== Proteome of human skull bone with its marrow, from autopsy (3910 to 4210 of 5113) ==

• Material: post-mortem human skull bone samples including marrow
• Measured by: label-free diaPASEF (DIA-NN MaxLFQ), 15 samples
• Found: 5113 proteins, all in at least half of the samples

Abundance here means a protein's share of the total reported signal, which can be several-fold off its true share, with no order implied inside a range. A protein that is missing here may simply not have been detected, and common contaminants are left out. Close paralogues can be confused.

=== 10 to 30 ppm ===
• ABCA8
• ABI3BP
• ABRAXAS2
• ACOT1
• ACSF2
• AGAP2
• AHCYL2
• AKAP12
• AKAP13
• AKAP8L
• ALG2
• ANKRD44
• ANLN
• AP1G2
• AP1S1
• ASCC2
• ATP11B
• ATXN3
• BAZ2A
• BCAT1
• BCKDK
• BCS1L
• BLOC1S3
• BORCS5
• CARD8
• CASQ2
• CCDC25
• CD101
• CDC16
• CDC23
• CDC26
• CDC40
• CDKN2AIP
• CENPC
• CFAP20
• CFDP1
• CFHR2
• CGGBP1
• CHL1
• CHMP5
• CLEC5A
• CLPTM1L
• CLUH
• CNOT9
• COA3
• COG4
• COMMD1
• COMMD8
• CPS1
• CPSF3
• CPZ
• CTPS2
• DBN1
• DCAKD
• DCTN4
• DDX41
• DDX47
• DENND10
• DGKZ
• DNAJB4
• DPP9
• DTD1
• DTX3L
• EED
• EFHD1
• EHHADH
• EMC7
• ENOSF1
• ENSA
• ERI3
• EXOC6
• EXOSC7
• F13B
• FCGR1A
• FCHO2
• FIRRM
• FLAD1
• G3BP2
• GBP2
• GIGYF2
• GIMAP7
• GLE1
• GMEB1
• GMEB2
• GNPAT
• GOLGB1
• GOLIM4
• GOLPH3
• GPX7
• GTF2F1
• HAUS6
• HAX1
• HDAC2
• HEATR1
• HLA-H
• HPF1
• HSD17B8
• HSPA13
• HYPK
• IFIT2
• IGFBP7
• IKBKG
• IL1RAP
• IMP4
• INPP4A
• INPPL1
• INTS10
• INTS3
• IPO8
• IRAK4
• IRF3
• ISCU
• ISOC2
• ITGAX
• ITSN2
• JAK1
• KAZALD1
• LAMA2
• LGALS8
• LPIN2
• LPL
• LRRC20
• LRSAM1
• LSG1
• LST1
• MAP4K1
• MARCKS
• MBD2
• MCEE
• MDP1
• MEPCE
• METTL5
• MFAP1
• MKRN2
• MMP25
• MOB3A
• MON2
• MPZL1
• MRPL2
• MRPL21
• MRPL39
• MRPL4
• MRPS14
• MT-ND2
• MTM1
• MTMR3
• MTMR4
• MTR
• MTX1
• MX2
• MXRA7
• MXRA8
• MYH6
• NAA25
• NAT1
• NBAS
• NCAPG2
• NCBP2
• NDEL1/NDE1
• NFIA
• NFIX
• NFU1
• NHERF2
• NOP9
• NPEPL1
• NUB1
• NUBP1
• NUBP2
• NUDT19
• NUP188
• NUP50
• ORC4
• OSBPL9
• OXR1
• P2RX4
• PAF1
• PAK1
• PANK4
• PAPSS2
• PCNP
• PCYT2
• PDCD11
• PDK2
• PDLIM2
• PELO
• PHF8
• PHIP
• PIK3C2A
• PIK3C3
• PIN4
• PPIL4
• PPP1R18
• PPP2R5E
• PPP4R1
• PRIM2
• PROCR
• PYCR3
• QPCT
• RAF1/ARAF/BRAF
• RALGAPA2
• RAPGEF6
• RASA2
• RASA3
• RB1CC1
• RBM10
• RBMXL1
• REEP5
• RETREG3
• RFC1
• RGS10
• RGS14
• RIN3
• RNF167
• RPP30
• RPRD1A
• RPS6KA1
• RRM2B
• RRP1
• SAMD9
• SCPEP1
• SCRIB
• SCYL2
• SEC13
• SEC14L2
• SEC24A
• SELENOM
• SELENOT
• SELL
• SELP
• SEPTIN4
• SERF2
• SERPINA7
• SF3B5
• SIGLEC9
• SIRPB1
• SLC17A5
• SLC1A4
• SLC43A3
• SNTB1
• SNX8
• SPC24
• SPPL2A
• SPRYD4
• SRGAP2
• SRPK1
• SSH3
• STK39
• STX12
• STX18
• STX1A
• STX1B
• STX6
• SUDS3
• SUMO1P1
• SUPV3L1
• TBC1D10B
• TBC1D10C
• TBC1D9B
• TBK1
• TES
• TFCP2
• TGOLN2
• TGS1
• TIA1
• TIMM29
• TLCD4
• TMED3
• TMEM256
• TMX2
• TNR
• TOMM22
• TOR1B
• TP53BP1
• TRAPPC9
• TRIM33
• TRIP10
• TRMT6
• TTC13
• TUBGCP2
• UBE2H
• UBR1
• UBR5
• UBR7
• VASN
• VKORC1
• VNN1
• VPS35L
• VPS52
• VSNL1
• VWA1
• WDHD1
• WDR11
• WDR13
• WNK2
• XPO5
• XRCC1
• XRCC4
• YTHDC2
• ZC3H7A
• ZNF516
• ZNF638